Aralar – Electrogenic aspartate/glutamate antiporter Aralar, mitochondrial, Drosophila melanogaster

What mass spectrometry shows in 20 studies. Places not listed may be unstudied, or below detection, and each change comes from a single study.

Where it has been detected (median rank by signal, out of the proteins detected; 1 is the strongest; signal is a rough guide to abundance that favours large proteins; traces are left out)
- midgut | #250 of 1400 (3 studies, 210 to 390)
- head | #470 of 4600 (4 studies, 280 to 820)
- prepupa | #740 of 6900 (1 study)
- larva | #700 of 5100 (2 studies, 380 to 1000)
- flight muscle | #480 of 2200 (1 study)
- whole body | #640 of 3100 (3 studies, 550 to 700)
- male accessory gland | #480 of 1600 (1 study)
- embryo | #580 of 1600 (1 study)
- testis | #2900 of 5700 (1 study)
- S2R+ cells | #2600 of 4200 (1 study)

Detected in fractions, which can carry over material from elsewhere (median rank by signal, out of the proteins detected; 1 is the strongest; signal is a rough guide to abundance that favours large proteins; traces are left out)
- Kc167 cells, nucleus | #500 of 3600 (1 study)
- L2-4 cells, final pellet | #720 of 3300 (1 study)
- L2-4 cells, membranes | #870 of 3900 (1 study)
- S2 cells, lipid droplets | #1100 of 4100 (1 study)

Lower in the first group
- fat body of third instar Drosophila melanogaster larvae | POLγ exonuclease-deficient mtDNA mutator vs tamas wild-type control | 1.9-fold (n=4)
- indirect flight muscles of adult Drosophila melanogaster | salm knockdown vs wild type | 3.1-fold (n=2)
- Drosophila S2R+ cells | Fl(2)d knockdown vs lacZ control knockdown | 1.6-fold (n=4)

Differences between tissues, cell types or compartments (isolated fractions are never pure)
- Drosophila melanogaster | jump muscle vs flight muscle | 3.7-fold lower (n=2)